# PA3934 (Oligopeptide transporter, OPT family), Pseudomonas aeruginosa

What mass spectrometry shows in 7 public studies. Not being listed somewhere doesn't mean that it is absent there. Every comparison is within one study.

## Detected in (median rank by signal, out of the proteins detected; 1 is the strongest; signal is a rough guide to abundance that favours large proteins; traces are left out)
cultured cells (Pseudomonas aeruginosa with Pseudomonas phage WCHPA-P1): #1300 of 3400 (1 study)
cultured cells (Pseudomonas aeruginosa with Pseudomonas phage phiKZ): #1900 of 3000 (2 studies, 1700 to 2100)
cultured cells: #2000 of 3400 (5 studies, 770 to 2200)

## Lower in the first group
10 µM D3 vs DMSO [Pseudomonas aeruginosa PAO1 cells]: 1.8× (n=4)